Pseudomonas aeruginosa uraA – Uracil permease [Q9HVE5]

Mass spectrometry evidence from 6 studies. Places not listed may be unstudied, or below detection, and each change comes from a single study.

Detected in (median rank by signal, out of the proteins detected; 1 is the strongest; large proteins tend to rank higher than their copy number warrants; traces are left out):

cultured cells (Pseudomonas aeruginosa with Pseudomonas phage phiKZ): #2000 of 3300 (1 study)
cultured cells: #2500 of 3900 (5 studies, 1900 to 2700)

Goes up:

Pseudomonas aeruginosa clinical isolate LESB58 grown in cation-adjusted Mueller-Hinton broth; carbenicillin (4 h) vs untreated 4 h control: 2× (n=4)